# PC 14:1_17:0

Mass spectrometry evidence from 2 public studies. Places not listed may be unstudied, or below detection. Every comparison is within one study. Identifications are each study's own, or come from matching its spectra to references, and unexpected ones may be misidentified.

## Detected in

MCF-7 cells (Homo sapiens) — 1 study
T-47D cells (Homo sapiens) — 1 study
A549 cells (Homo sapiens) — 1 study